Replication factor A protein 3 (orf19.12293) in Candida albicans [Q5APD5]

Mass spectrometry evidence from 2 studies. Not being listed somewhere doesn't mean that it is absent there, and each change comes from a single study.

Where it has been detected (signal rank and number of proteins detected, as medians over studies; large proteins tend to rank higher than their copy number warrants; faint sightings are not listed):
cultured cells | no. 980 of 3300 (1 study)
bone marrow-derived macrophages (Mus musculus with Candida albicans) | no. 4700 of 9300 (1 study)

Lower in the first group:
Spider medium vs YNB minimal medium, in Candida albicans SC5314 cells: 2-fold (n=4)